# SLC22A13, Solute carrier family 22 member 13 in Homo sapiens

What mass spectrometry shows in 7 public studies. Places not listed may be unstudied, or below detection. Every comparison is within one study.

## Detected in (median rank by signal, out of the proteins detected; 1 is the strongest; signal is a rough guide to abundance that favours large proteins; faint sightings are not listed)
* kidney cortex [#1900 of 4600 (2 studies, 1900 to 2000)]
* kidney [#2100 of 4200 (4 studies, 1700 to 2200)]
* kidney tubulointerstitium [#3100 of 6800 (1 study)]